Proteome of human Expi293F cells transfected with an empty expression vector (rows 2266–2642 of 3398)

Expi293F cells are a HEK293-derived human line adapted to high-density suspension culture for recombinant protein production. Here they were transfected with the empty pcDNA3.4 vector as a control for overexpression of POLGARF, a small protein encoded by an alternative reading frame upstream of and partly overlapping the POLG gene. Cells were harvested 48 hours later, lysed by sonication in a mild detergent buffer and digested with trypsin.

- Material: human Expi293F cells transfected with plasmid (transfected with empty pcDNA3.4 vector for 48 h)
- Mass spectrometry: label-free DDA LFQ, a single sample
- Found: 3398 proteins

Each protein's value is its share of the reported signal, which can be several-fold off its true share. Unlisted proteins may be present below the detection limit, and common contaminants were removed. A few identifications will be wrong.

2266. RAB3GAP2 (Rab3 GTPase-activating protein non-catalytic subunit) | 39 ppm
2267. HYPK (Huntingtin-interacting protein K) | 39 ppm
2268. EXOSC9 (Exosome complex component RRP45) | 39 ppm
2269. TMF1 (TATA element modulatory factor) | 39 ppm
2270. TCF25 (Ribosome quality control complex subunit TCF25) | 39 ppm
2271. HACL1 (2-hydroxyacyl-CoA lyase 1) | 39 ppm
2272. ATP6V1C1 (V-type proton ATPase subunit C 1) | 39 ppm
2273. PPP4R3A (Serine/threonine-protein phosphatase 4 regulatory subunit 3A) | 39 ppm
2274. ILK (Scaffold protein ILK) | 39 ppm
2275. EXOSC3 (Exosome complex component RRP40) | 39 ppm
2276. CCDC22 (Coiled-coil domain-containing protein 22) | 39 ppm
2277. MPDU1 (Mannose-P-dolichol utilization defect 1 protein) | 39 ppm
2278. NKRF (NF-kappa-B-repressing factor) | 39 ppm
2279. POGZ (Pogo transposable element with ZNF domain) | 39 ppm
2280. COMMD9 (COMM domain-containing protein 9) | 39 ppm
2281. NEK9 (Serine/threonine-protein kinase Nek9) | 39 ppm
2282. GTF2B (Transcription initiation factor IIB) | 39 ppm
2283. CUL5 (Cullin-5) | 39 ppm
2284. WDR33 (pre-mRNA 3' end processing protein WDR33) | 39 ppm
2285. PREPL (Prolyl endopeptidase-like) | 39 ppm
2286. LAMTOR5 (Ragulator complex protein LAMTOR5) | 39 ppm
2287. PDIA5 (Protein disulfide-isomerase A5) | 39 ppm
2288. MCAT (Malonyl-CoA-acyl carrier protein transacylase, mitochondrial) | 39 ppm
2289. PHAX (Phosphorylated adapter RNA export protein) | 39 ppm
2290. SPAG7 (Sperm-associated antigen 7) | 38 ppm
2291. POP1 (Ribonucleases P/MRP protein subunit POP1) | 38 ppm
2292. FN3KRP (Ketosamine-3-kinase) | 38 ppm
2293. OCRL (Inositol polyphosphate 5-phosphatase OCRL) | 38 ppm
2294. PPP3CA (Protein phosphatase 3 catalytic subunit alpha) | 38 ppm
2295. GOLGA2 (Golgin subfamily A member 2) | 38 ppm
2296. NAGK (N-acetyl-D-glucosamine kinase) | 38 ppm
2297. SMPD4 (Sphingomyelin phosphodiesterase 4) | 38 ppm
2298. TMEM165 (Putative divalent cation/proton antiporter TMEM165) | 38 ppm
2299. UFM1 (Ubiquitin-fold modifier 1) | 38 ppm
2300. KIAA2013 (Uncharacterized protein KIAA2013) | 38 ppm
2301. ZC3H18 (Zinc finger CCCH domain-containing protein 18) | 38 ppm
2302. DHRS4/DHRS4L1 (Dehydrogenase/reductase SDR family member 4) | 38 ppm
2303. FXR2 (RNA-binding protein FXR2) | 38 ppm
2304. CTR9 (RNA polymerase-associated protein CTR9 homolog) | 38 ppm
2305. ADNP (Activity-dependent neuroprotector homeobox protein) | 38 ppm
2306. MSH3 (DNA mismatch repair protein Msh3) | 38 ppm
2307. NIP7 (60S ribosome subunit biogenesis protein NIP7 homolog) | 38 ppm
2308. ARHGEF2 (Rho guanine nucleotide exchange factor 2) | 38 ppm
2309. PSME4 (Proteasome activator complex subunit 4) | 38 ppm
2310. NRAS/HRAS/KRAS (GTPase NRas) | 38 ppm
2311. FANCD2 (Fanconi anemia group D2 protein) | 38 ppm
2312. PLBD2 (Putative phospholipase B-like 2) | 38 ppm
2313. PIGT (GPI-anchor transamidase component PIGT) | 38 ppm
2314. NADK2 (NAD kinase 2, mitochondrial) | 38 ppm
2315. UTP3 (Something about silencing protein 10) | 38 ppm
2316. PPP6R3 (Serine/threonine-protein phosphatase 6 regulatory subunit 3) | 37 ppm
2317. GABARAP (Gamma-aminobutyric acid receptor-associated protein) | 37 ppm
2318. PAPOLA (Poly(A) polymerase alpha) | 37 ppm
2319. MECR (Enoyl-[acyl-carrier-protein] reductase, mitochondrial) | 37 ppm
2320. UQCC2 (Ubiquinol-cytochrome c reductase complex assembly factor 2) | 37 ppm
2321. HIKESHI (Protein Hikeshi) | 37 ppm
2322. SPOUT1 (28S rRNA (uridine-N(3))-methyltransferase) | 37 ppm
2323. CYB5R1 (NADH-cytochrome b5 reductase 1) | 37 ppm
2324. DBT (Lipoamide acyltransferase component of branched-chain alpha-keto acid dehydrogenase complex, mitochondrial) | 37 ppm
2325. PPP2R5C (Serine/threonine-protein phosphatase 2A 56 kDa regulatory subunit gamma isoform) | 37 ppm
2326. KIF23 (Kinesin-like protein KIF23) | 37 ppm
2327. ANXA3 (Annexin A3) | 37 ppm
2328. AAMP (Angio-associated migratory cell protein) | 37 ppm
2329. LIG1 (DNA ligase 1) | 37 ppm
2330. ARPC5L (Actin-related protein 2/3 complex subunit 5-like protein) | 37 ppm
2331. MRRF (Ribosome-recycling factor, mitochondrial) | 37 ppm
2332. CCDC86 (Coiled-coil domain-containing protein 86) | 37 ppm
2333. MTARC1 (Mitochondrial amidoxime-reducing component 1) | 37 ppm
2334. CDC27 (Cell division cycle protein 27 homolog) | 37 ppm
2335. ACSL4 (Long-chain-fatty-acid--CoA ligase 4) | 37 ppm
2336. EPN1 (Epsin-1) | 37 ppm
2337. VPS28 (Vacuolar protein sorting-associated protein 28 homolog) | 37 ppm
2338. POLR2L (DNA-directed RNA polymerases I, II, and III subunit RPABC5) | 37 ppm
2339. RAP2C (Ras-related protein Rap-2c) | 37 ppm
2340. MYO1C (Unconventional myosin-Ic) | 37 ppm
2341. GCFC2 (Intron Large complex component GCFC2) | 37 ppm
2342. RCL1 (RNA 3'-terminal phosphate cyclase-like protein) | 37 ppm
2343. SCYL1 (N-terminal kinase-like protein) | 36 ppm
2344. MIOS (GATOR2 complex protein MIOS) | 36 ppm
2345. IDH3G (Isocitrate dehydrogenase [NAD] subunit gamma, mitochondrial) | 36 ppm
2346. NUP88 (Nuclear pore complex protein Nup88) | 36 ppm
2347. ABCF3 (ATP-binding cassette sub-family F member 3) | 36 ppm
2348. CNOT9 (CCR4-NOT transcription complex subunit 9) | 36 ppm
2349. PARN (Poly(A)-specific ribonuclease PARN) | 36 ppm
2350. UAP1 (UDP-N-acetylhexosamine pyrophosphorylase) | 36 ppm
2351. WDR82 (WD repeat-containing protein 82) | 36 ppm
2352. GFUS (GDP-L-fucose synthase) | 36 ppm
2353. CIAO1 (Probable cytosolic iron-sulfur protein assembly protein CIAO1) | 36 ppm
2354. SERINC1 (Serine incorporator 1) | 36 ppm
2355. GOLGA4 (Golgin subfamily A member 4) | 36 ppm
2356. NOL6 (Nucleolar protein 6) | 36 ppm
2357. TMTC3 (Protein O-mannosyl-transferase TMTC3) | 36 ppm
2358. USP15 (Ubiquitin carboxyl-terminal hydrolase 15) | 36 ppm
2359. PSMG1 (Proteasome assembly chaperone 1) | 36 ppm
2360. URB1 (Nucleolar pre-ribosomal-associated protein 1) | 36 ppm
2361. KIF2A (Kinesin-like protein KIF2A) | 36 ppm
2362. CA2 (Carbonic anhydrase 2) | 36 ppm
2363. APPL1 (DCC-interacting protein 13-alpha) | 36 ppm
2364. NIF3L1 (NIF3-like protein 1) | 36 ppm
2365. MEPCE (7SK snRNA methylphosphate capping enzyme) | 36 ppm
2366. PEPD (Xaa-Pro dipeptidase) | 36 ppm
2367. VPS4B (Vacuolar protein sorting-associated protein 4B) | 36 ppm
2368. IWS1 (Protein IWS1 homolog) | 36 ppm
2369. NAPG (Gamma-soluble NSF attachment protein) | 35 ppm
2370. FHOD1 (FH1/FH2 domain-containing protein 1) | 35 ppm
2371. SEC24A (Protein transport protein Sec24A) | 35 ppm
2372. PPP1R14B (Protein phosphatase 1 regulatory subunit 14B) | 35 ppm
2373. GINS1 (DNA replication complex GINS protein PSF1) | 35 ppm
2374. RBP1 (Retinol-binding protein 1) | 35 ppm
2375. NDUFS7 (NADH dehydrogenase [ubiquinone] iron-sulfur protein 7, mitochondrial) | 35 ppm
2376. DAG1 (Dystroglycan 1) | 35 ppm
2377. SRA1 (Steroid receptor RNA activator 1) | 35 ppm
2378. CDKN2AIP (CDKN2A-interacting protein) | 35 ppm
2379. PAK1 (Serine/threonine-protein kinase PAK 1) | 35 ppm
2380. FYCO1 (FYVE and coiled-coil domain-containing protein 1) | 35 ppm
2381. TAB1 (TGF-beta-activated kinase 1 and MAP3K7-binding protein 1) | 35 ppm
2382. SLC25A12 (Electrogenic aspartate/glutamate antiporter SLC25A12, mitochondrial) | 35 ppm
2383. STX3 (Syntaxin-3) | 35 ppm
2384. SUPV3L1 (ATP-dependent RNA helicase SUPV3L1, mitochondrial) | 35 ppm
2385. LYPLAL1 (Lysophospholipase-like protein 1) | 35 ppm
2386. BIRC6 (Dual E2 ubiquitin-conjugating enzyme/E3 ubiquitin-protein ligase BIRC6) | 35 ppm
2387. PPP1R9B (Neurabin-2) | 35 ppm
2388. CDC40 (Pre-mRNA-processing factor 17) | 35 ppm
2389. GSTZ1 (Maleylacetoacetate isomerase) | 35 ppm
2390. APOOL (MICOS complex subunit MIC27) | 35 ppm
2391. PTPN23 (Tyrosine-protein phosphatase non-receptor type 23) | 35 ppm
2392. PIGS (GPI-anchor transamidase component PIGS) | 35 ppm
2393. SENP3 (Sentrin-specific protease 3) | 35 ppm
2394. PLS1 (Plastin-1) | 34 ppm
2395. RBM42 (RNA-binding protein 42) | 34 ppm
2396. SEC61G (Protein transport protein Sec61 subunit gamma) | 34 ppm
2397. AKAP1 (A-kinase anchor protein 1, mitochondrial) | 34 ppm
2398. SCYL2 (SCY1-like protein 2) | 34 ppm
2399. ARG2 (Arginase-2, mitochondrial) | 34 ppm
2400. APLP2 (Amyloid beta precursor like protein 2) | 34 ppm
2401. PPP6R2 (Serine/threonine-protein phosphatase 6 regulatory subunit 2) | 34 ppm
2402. ACSL1 (Long-chain-fatty-acid--CoA ligase 1) | 34 ppm
2403. UBE2A (Ubiquitin-conjugating enzyme E2 A) | 34 ppm
2404. HGS (Hepatocyte growth factor-regulated tyrosine kinase substrate) | 34 ppm
2405. NELFE (Negative elongation factor E) | 34 ppm
2406. PUM3 (Pumilio homolog 3) | 34 ppm
2407. MRPL18 (Large ribosomal subunit protein uL18m) | 34 ppm
2408. BOLA3 (BolA-like protein 3) | 34 ppm
2409. RING1 (E3 ubiquitin-protein ligase RING1) | 34 ppm
2410. PRRC1 (Protein PRRC1) | 34 ppm
2411. ZCCHC8 (Zinc finger CCHC domain-containing protein 8) | 34 ppm
2412. NDRG3 (Protein NDRG3) | 34 ppm
2413. YTHDF3 (YTH domain-containing family protein 3) | 34 ppm
2414. IGBP1 (Immunoglobulin-binding protein 1) | 34 ppm
2415. UBR5 (E3 ubiquitin-protein ligase UBR5) | 34 ppm
2416. TOM1 (Target of Myb1 membrane trafficking protein) | 34 ppm
2417. UBL4A (Ubiquitin-like protein 4A) | 34 ppm
2418. MTX2 (Metaxin-2) | 34 ppm
2419. STRBP (Spermatid perinuclear RNA-binding protein) | 34 ppm
2420. SPCS3 (Signal peptidase complex subunit 3) | 34 ppm
2421. ATP5PF (ATP synthase peripheral stalk subunit F6, mitochondrial) | 34 ppm
2422. DDX41 (Probable ATP-dependent RNA helicase DDX41) | 33 ppm
2423. ELMOD2 (ELMO domain-containing protein 2) | 33 ppm
2424. TELO2 (Telomere length regulation protein TEL2 homolog) | 33 ppm
2425. ZMYM4 (Zinc finger MYM-type protein 4) | 33 ppm
2426. PRPSAP1 (Phosphoribosyl pyrophosphate synthase-associated protein 1) | 33 ppm
2427. IRF2BP1 (Interferon regulatory factor 2-binding protein 1) | 33 ppm
2428. DNAJC21 (DnaJ homolog subfamily C member 21) | 33 ppm
2429. SCO2 (Protein SCO2 homolog, mitochondrial) | 33 ppm
2430. IQGAP3 (Ras GTPase-activating-like protein IQGAP3) | 33 ppm
2431. SAMHD1 (Deoxynucleoside triphosphate triphosphohydrolase SAMHD1) | 33 ppm
2432. EXOC7 (Exocyst complex component 7) | 33 ppm
2433. SMARCB1 (SWI/SNF-related matrix-associated actin-dependent regulator of chromatin subfamily B member 1) | 33 ppm
2434. HMGA2 (High mobility group protein HMGI-C) | 33 ppm
2435. DNPEP (Aspartyl aminopeptidase) | 33 ppm
2436. AKT1S1 (Proline-rich AKT1 substrate 1) | 33 ppm
2437. COX6B1 (Cytochrome c oxidase subunit 6B1) | 33 ppm
2438. GM2A (Ganglioside GM2 activator) | 33 ppm
2439. ZC3H4 (Zinc finger CCCH domain-containing protein 4) | 33 ppm
2440. LRRFIP2 (Leucine-rich repeat flightless-interacting protein 2) | 33 ppm
2441. YY1 (Transcriptional repressor protein YY1) | 33 ppm
2442. MED1 (Mediator of RNA polymerase II transcription subunit 1) | 33 ppm
2443. ISY1 (Pre-mRNA-splicing factor ISY1 homolog) | 33 ppm
2444. GTF3C3 (General transcription factor 3C polypeptide 3) | 33 ppm
2445. EIF2B5 (Translation initiation factor eIF2B subunit epsilon) | 33 ppm
2446. HGH1 (Protein HGH1 homolog) | 33 ppm
2447. PRKACA/PRKACB (cAMP-dependent protein kinase catalytic subunit alpha) | 33 ppm
2448. CGN (Cingulin) | 33 ppm
2449. SEC62 (Translocation protein SEC62) | 33 ppm
2450. PTPRF (Receptor-type tyrosine-protein phosphatase F) | 32 ppm
2451. CD63 (CD63 antigen) | 32 ppm
2452. PRKAA2 (5'-AMP-activated protein kinase catalytic subunit alpha-2) | 32 ppm
2453. FAM114A2 (Protein FAM114A2) | 32 ppm
2454. KLC4 (Kinesin light chain 4) | 32 ppm
2455. STRN (Striatin) | 32 ppm
2456. WDR70 (WD repeat-containing protein 70) | 32 ppm
2457. MMTAG2 (Multiple myeloma tumor-associated protein 2) | 32 ppm
2458. RABL6 (Rab-like protein 6) | 32 ppm
2459. EXOC8 (Exocyst complex component 8) | 32 ppm
2460. RAB18 (Ras-related protein Rab-18) | 32 ppm
2461. SMARCAD1 (SWI/SNF-related matrix-associated actin-dependent regulator of chromatin subfamily A containing DEAD/H box 1) | 32 ppm
2462. CBR3 (Carbonyl reductase [NADPH] 3) | 32 ppm
2463. NELFA (Negative elongation factor A) | 32 ppm
2464. NOL11 (Nucleolar protein 11) | 32 ppm
2465. DHX57 (Putative ATP-dependent RNA helicase DHX57) | 32 ppm
2466. ZNF24 (Zinc finger protein 24) | 32 ppm
2467. PTGES2 (Prostaglandin E synthase 2) | 32 ppm
2468. POLR3B (DNA-directed RNA polymerase III subunit RPC2) | 32 ppm
2469. PITPNA (Phosphatidylinositol transfer protein alpha isoform) | 32 ppm
2470. RIMOC1 (RAB7A-interacting MON1-CCZ1 complex subunit 1) | 32 ppm
2471. MRFAP1 (MORF4 family-associated protein 1) | 32 ppm
2472. RWDD1 (RWD domain-containing protein 1) | 32 ppm
2473. APOO (MICOS complex subunit MIC26) | 32 ppm
2474. MSTO1 (Protein misato homolog 1) | 32 ppm
2475. CADM1 (Cell adhesion molecule 1) | 32 ppm
2476. POLR1E (DNA-directed RNA polymerase I subunit RPA49) | 32 ppm
2477. PLXNA1 (Plexin-A1) | 32 ppm
2478. BAIAP2L1 (BAR/IMD domain-containing adapter protein 2-like 1) | 32 ppm
2479. LYRM7 (Complex III assembly factor LYRM7) | 32 ppm
2480. HIRIP3 (HIRA-interacting protein 3) | 32 ppm
2481. REPS1 (RalBP1-associated Eps domain-containing protein 1) | 32 ppm
2482. OSBPL11 (Oxysterol-binding protein-related protein 11) | 32 ppm
2483. LMO7 (LIM domain only protein 7) | 32 ppm
2484. MRPL21 (Large ribosomal subunit protein bL21m) | 32 ppm
2485. PALM2AKAP2 (PALM2-AKAP2 fusion protein) | 32 ppm
2486. ARIH1 (E3 ubiquitin-protein ligase ARIH1) | 32 ppm
2487. PPHLN1 (Periphilin-1) | 31 ppm
2488. VAMP7 (Vesicle-associated membrane protein 7) | 31 ppm
2489. PIP4K2C (Phosphatidylinositol 5-phosphate 4-kinase type-2 gamma) | 31 ppm
2490. UBE3C (Ubiquitin-protein ligase E3C) | 31 ppm
2491. MRPL48 (Large ribosomal subunit protein mL48) | 31 ppm
2492. ZFP91 (E3 ubiquitin-protein ligase ZFP91) | 31 ppm
2493. NELFB (Negative elongation factor B) | 31 ppm
2494. LUZP1 (Leucine zipper protein 1) | 31 ppm
2495. NOM1 (Nucleolar MIF4G domain-containing protein 1) | 31 ppm
2496. RBM33 (RNA-binding protein 33) | 31 ppm
2497. SEPTIN6 (Septin-6) | 31 ppm
2498. POLD3 (DNA polymerase delta subunit 3) | 31 ppm
2499. ARMCX3 (Armadillo repeat-containing X-linked protein 3) | 31 ppm
2500. CGGBP1 (CGG triplet repeat-binding protein 1) | 31 ppm
2501. HIF1AN (Hypoxia-inducible factor 1-alpha inhibitor) | 31 ppm
2502. STX8 (Syntaxin-8) | 31 ppm
2503. UBE2C (Ubiquitin-conjugating enzyme E2 C) | 31 ppm
2504. UBL5 (Ubiquitin-like protein 5) | 31 ppm
2505. CRYZL1 (Quinone oxidoreductase-like protein 1) | 31 ppm
2506. THOC1 (THO complex subunit 1) | 31 ppm
2507. C1orf122 (Uncharacterized protein C1orf122) | 31 ppm
2508. ASAH1 (Acid ceramidase) | 31 ppm
2509. NPTN (Neuroplastin) | 31 ppm
2510. CAND2 (Cullin-associated NEDD8-dissociated protein 2) | 31 ppm
2511. SMARCD1 (SWI/SNF-related matrix-associated actin-dependent regulator of chromatin subfamily D member 1) | 31 ppm
2512. HS2ST1 (Heparan sulfate 2-O-sulfotransferase 1) | 30 ppm
2513. B4GAT1 (Beta-1,4-glucuronyltransferase 1) | 30 ppm
2514. COQ9 (Ubiquinone biosynthesis protein COQ9, mitochondrial) | 30 ppm
2515. CD9 (CD9 antigen) | 30 ppm
2516. SCCPDH (Saccharopine dehydrogenase-like oxidoreductase) | 30 ppm
2517. CHAMP1 (Chromosome alignment-maintaining phosphoprotein 1) | 30 ppm
2518. PPP4C (Serine/threonine-protein phosphatase 4 catalytic subunit) | 30 ppm
2519. SUMF2 (Inactive C-alpha-formylglycine-generating enzyme 2) | 30 ppm
2520. MRPL58 (Large ribosomal subunit protein mL62) | 30 ppm
2521. TUBGCP2 (Gamma-tubulin complex component 2) | 30 ppm
2522. CKAP2 (Cytoskeleton-associated protein 2) | 30 ppm
2523. EMC4 (ER membrane protein complex subunit 4) | 30 ppm
2524. STXBP3 (Syntaxin-binding protein 3) | 30 ppm
2525. DCPS (m7GpppX diphosphatase) | 30 ppm
2526. SEH1L (Nucleoporin SEH1) | 30 ppm
2527. ATF3 (Cyclic AMP-dependent transcription factor ATF-3) | 30 ppm
2528. SMN1 (Survival motor neuron protein) | 30 ppm
2529. PANK4 (4'-phosphopantetheine phosphatase) | 30 ppm
2530. DPY30 (Protein dpy-30 homolog) | 30 ppm
2531. TRIM25 (E3 ubiquitin/ISG15 ligase TRIM25) | 30 ppm
2532. GNA11 (Guanine nucleotide-binding protein subunit alpha-11) | 30 ppm
2533. DCTN4 (Dynactin subunit 4) | 30 ppm
2534. MFF (Mitochondrial fission factor) | 30 ppm
2535. CAP2 (Adenylyl cyclase-associated protein 2) | 30 ppm
2536. RBBP6 (E3 ubiquitin-protein ligase RBBP6) | 30 ppm
2537. SOAT1 (Sterol O-acyltransferase 1) | 30 ppm
2538. AP3M1 (AP-3 complex subunit mu-1) | 30 ppm
2539. C1orf50 (Uncharacterized protein C1orf50) | 30 ppm
2540. SLC35A4 (SLC35A4 upstream open reading frame protein) | 30 ppm
2541. PURA (Transcriptional activator protein Pur-alpha) | 30 ppm
2542. MSI2 (RNA-binding protein Musashi homolog 2) | 30 ppm
2543. SEC24B (Protein transport protein Sec24B) | 30 ppm
2544. PPIG (Peptidyl-prolyl cis-trans isomerase G) | 30 ppm
2545. PWP1 (Periodic tryptophan protein 1 homolog) | 30 ppm
2546. KIF4A (Chromosome-associated kinesin KIF4A) | 30 ppm
2547. LIMD1 (LIM domain-containing protein 1) | 30 ppm
2548. GRIPAP1 (GRIP1-associated protein 1) | 30 ppm
2549. SETDB1 (Histone-lysine N-methyltransferase SETDB1) | 30 ppm
2550. NDUFB6 (NADH dehydrogenase [ubiquinone] 1 beta subcomplex subunit 6) | 30 ppm
2551. CNOT11 (CCR4-NOT transcription complex subunit 11) | 30 ppm
2552. GOLM1 (Golgi membrane protein 1) | 30 ppm
2553. COA6 (Cytochrome c oxidase assembly factor 6 homolog) | 30 ppm
2554. NISCH (Nischarin) | 30 ppm
2555. POLE (DNA polymerase epsilon catalytic subunit A) | 30 ppm
2556. L1RE1 (LINE-1 retrotransposable element ORF1 protein) | 30 ppm
2557. TKFC (Triokinase/FMN cyclase) | 29 ppm
2558. DCAKD (Dephospho-CoA kinase domain-containing protein) | 29 ppm
2559. STRN4 (Striatin-4) | 29 ppm
2560. CHD8 (Chromodomain-helicase-DNA-binding protein 8) | 29 ppm
2561. MCRIP1 (Mapk-regulated corepressor-interacting protein 1) | 29 ppm
2562. GLG1 (Golgi apparatus protein 1) | 29 ppm
2563. BAZ1A (Bromodomain adjacent to zinc finger domain protein 1A) | 29 ppm
2564. RUFY3 (Protein RUFY3) | 29 ppm
2565. ANAPC1 (Anaphase-promoting complex subunit 1) | 29 ppm
2566. RNF214 (RING finger protein 214) | 29 ppm
2567. GEMIN6 (Gem-associated protein 6) | 29 ppm
2568. TSNAX (Translin-associated protein X) | 29 ppm
2569. AP2S1 (AP-2 complex subunit sigma) | 29 ppm
2570. MPC2 (Mitochondrial pyruvate carrier 2) | 29 ppm
2571. NSUN5 (28S rRNA (cytosine-C(5))-methyltransferase) | 29 ppm
2572. WAPL (Wings apart-like protein homolog) | 29 ppm
2573. ABHD11 (sn-1-specific diacylglycerol lipase ABHD11) | 29 ppm
2574. SAAL1 (Protein SAAL1) | 29 ppm
2575. CDC23 (Cell division cycle protein 23 homolog) | 29 ppm
2576. FKBP15 (FK506-binding protein 15) | 29 ppm
2577. UBXN4 (UBX domain-containing protein 4) | 29 ppm
2578. RMDN3 (Regulator of microtubule dynamics protein 3) | 29 ppm
2579. SNX4 (Sorting nexin-4) | 29 ppm
2580. BLOC1S5 (Biogenesis of lysosome-related organelles complex 1 subunit 5) | 29 ppm
2581. ATP13A1 (Endoplasmic reticulum transmembrane helix translocase) | 29 ppm
2582. PPWD1 (Peptidylprolyl isomerase domain and WD repeat-containing protein 1) | 29 ppm
2583. USP11 (Ubiquitin carboxyl-terminal hydrolase 11) | 29 ppm
2584. TTC5 (Tetratricopeptide repeat protein 5) | 29 ppm
2585. RLF (Zinc finger protein Rlf) | 29 ppm
2586. PDXP (Chronophin) | 29 ppm
2587. PCYT1A/PCYT1B (Choline-phosphate cytidylyltransferase A) | 28 ppm
2588. LGALS3 (Galectin-3) | 28 ppm
2589. LAMB1 (Laminin subunit beta-1) | 28 ppm
2590. STXBP1 (Syntaxin-binding protein 1) | 28 ppm
2591. UBFD1 (Ubiquitin domain-containing protein UBFD1) | 28 ppm
2592. UBE2G2 (Ubiquitin-conjugating enzyme E2 G2) | 28 ppm
2593. NCBP2 (Nuclear cap-binding protein subunit 2) | 28 ppm
2594. NT5C3B (7-methylguanosine phosphate-specific 5'-nucleotidase) | 28 ppm
2595. TWF2 (Twinfilin-2) | 28 ppm
2596. MECP2 (Methyl-CpG-binding protein 2) | 28 ppm
2597. TRIP6 (Thyroid receptor-interacting protein 6) | 28 ppm
2598. PACSIN3 (Protein kinase C and casein kinase substrate in neurons protein 3) | 28 ppm
2599. PBK (Lymphokine-activated killer T-cell-originated protein kinase) | 28 ppm
2600. EMC3 (ER membrane protein complex subunit 3) | 28 ppm
2601. KDM3B (Lysine-specific demethylase 3B) | 28 ppm
2602. DCTN6 (Dynactin subunit 6) | 28 ppm
2603. SETD7 (Histone-lysine N-methyltransferase SETD7) | 28 ppm
2604. TNKS1BP1 (182 kDa tankyrase-1-binding protein) | 28 ppm
2605. GIPC1 (PDZ domain-containing protein GIPC1) | 28 ppm
2606. MRPL51 (Large ribosomal subunit protein mL51) | 28 ppm
2607. ATPAF1 (ATP synthase mitochondrial F1 complex assembly factor 1) | 28 ppm
2608. TACC3 (Transforming acidic coiled-coil-containing protein 3) | 28 ppm
2609. PPFIA1 (Liprin-alpha-1) | 28 ppm
2610. GBE1 (1,4-alpha-glucan-branching enzyme) | 28 ppm
2611. ADD2 (Beta-adducin) | 28 ppm
2612. PSME3IP1 (PSME3-interacting protein) | 28 ppm
2613. GLDC (Glycine dehydrogenase (decarboxylating), mitochondrial) | 28 ppm
2614. XPNPEP3 (Xaa-Pro aminopeptidase 3) | 28 ppm
2615. STK4 (Serine/threonine-protein kinase 4) | 28 ppm
2616. INTS3 (Integrator complex subunit 3) | 28 ppm
2617. TIGAR (Fructose-2,6-bisphosphatase TIGAR) | 28 ppm
2618. ERCC2 (General transcription and DNA repair factor IIH helicase subunit XPD) | 28 ppm
2619. PSMG4 (Proteasome assembly chaperone 4) | 28 ppm
2620. STX16 (Syntaxin-16) | 28 ppm
2621. SREK1 (Splicing regulatory glutamine/lysine-rich protein 1) | 28 ppm
2622. ANKRD17 (Ankyrin repeat domain-containing protein 17) | 28 ppm
2623. HTRA2 (Serine protease HTRA2, mitochondrial) | 27 ppm
2624. GLMN (Glomulin) | 27 ppm
2625. LARP4B (La-related protein 4B) | 27 ppm
2626. PRKCA (Protein kinase C alpha type) | 27 ppm
2627. MPHOSPH6 (M-phase phosphoprotein 6) | 27 ppm
2628. PALLD (Palladin) | 27 ppm
2629. RBM12B (RNA-binding protein 12B) | 27 ppm
2630. PPP1R11 (E3 ubiquitin-protein ligase PPP1R11) | 27 ppm
2631. NECAP1 (Adaptin ear-binding coat-associated protein 1) | 27 ppm
2632. GMPPB (Mannose-1-phosphate guanylyltransferase catalytic subunit beta) | 27 ppm
2633. MRPS14 (Small ribosomal subunit protein uS14m) | 27 ppm
2634. ORC2 (Origin recognition complex subunit 2) | 27 ppm
2635. MRPL53 (Large ribosomal subunit protein mL53) | 27 ppm
2636. PRRC2B (Protein PRRC2B) | 27 ppm
2637. THUMPD3 (tRNA (guanine(6)-N(2))-methyltransferase THUMP3) | 27 ppm
2638. MAP7D3 (MAP7 domain-containing protein 3) | 27 ppm
2639. FAM98A (Protein FAM98A) | 27 ppm
2640. PRPF38B (Pre-mRNA-splicing factor 38B) | 27 ppm
2641. ASPH (Aspartyl/asparaginyl beta-hydroxylase) | 27 ppm
2642. LAMTOR3 (Ragulator complex protein LAMTOR3) | 27 ppm